## Trypanosoma cruzi MIP – peptidylprolyl isomerase

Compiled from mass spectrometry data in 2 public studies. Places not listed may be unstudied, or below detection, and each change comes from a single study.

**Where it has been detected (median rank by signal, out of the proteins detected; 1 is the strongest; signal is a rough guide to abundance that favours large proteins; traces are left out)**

cultured cells — rank 340 of 2600 (2 studies, 210 to 470)
cultured cells (Trypanosoma cruzi with Rattus norvegicus) — rank 680 of 3100 (1 study)
cultured cells — rank 1200 of 1900 (1 study)

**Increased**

amastigotes vs epimastigotes, in Trypanosoma cruzi Sylvio X10 amastigotes purified from infected H9-C2 cardiomyocyte cultures vs Trypanosoma cruzi Sylvio X10 epimastigotes from axenic culture: 2.9× (n=4)
cell-derived trypomastigotes vs epimastigotes, in Trypanosoma cruzi Sylvio X10 cell culture-derived trypomastigotes from infected H9-C2 cardiomyocyte cultures vs Trypanosoma cruzi Sylvio X10 epimastigotes from axenic culture: 7.6× (n=4)